Bos taurus STK24, Serine/threonine-protein kinase 24

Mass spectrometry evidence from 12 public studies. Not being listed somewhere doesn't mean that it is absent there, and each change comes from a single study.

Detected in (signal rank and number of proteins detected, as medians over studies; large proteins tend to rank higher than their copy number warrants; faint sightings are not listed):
submandibular gland  #900 of 3100 (1 study)
granulosa cells  #1200 of 4100 (1 study)
rumen epithelium  #1100 of 3000 (1 study)
kidney  #1500 of 5200 (1 study)
blastocyst  #1100 of 2300 (1 study)
arcuate nucleus  #1700 of 4300 (1 study)
testis  #1900 of 4400 (1 study)
anterior pituitary  #2000 of 3800 (1 study)
myoblasts  #2400 of 4800 (1 study)

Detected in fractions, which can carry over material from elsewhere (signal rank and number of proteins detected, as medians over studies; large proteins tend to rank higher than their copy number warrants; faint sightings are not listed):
uterine fluid, extracellular vesicles  #270 of 1600 (2 studies, 250 to 300)

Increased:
pools of 4 in vivo-developed embryos from Holstein donor cows | blastocyst vs 8-12 cell stage | 7.7× (n=4)